== Glycerol-3-phosphate acyltransferase (plsY) in Pseudomonas aeruginosa [Q02TI2] ==

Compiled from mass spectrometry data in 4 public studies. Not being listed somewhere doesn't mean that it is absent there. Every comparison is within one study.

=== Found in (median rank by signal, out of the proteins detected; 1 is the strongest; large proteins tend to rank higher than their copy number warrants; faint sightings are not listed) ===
- cultured cells	rank 2400 of 4300 (2 studies, 2200 to 2700)

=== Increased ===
- Pseudomonas aeruginosa PA14 cells grown in metal-replete chemically defined medium | 10 µM calprotectin vs untreated | 1.9x (n=5)

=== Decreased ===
- Pseudomonas aeruginosa UCBPP-PA14 cells in MOPS minimal medium | nutrient-replete growth vs 48 h nitrogen starvation | 3.9x (n=4)
- Pseudomonas aeruginosa PA14 liquid cultures | 3 h vs 1 h of growth | 2.2x (n=4)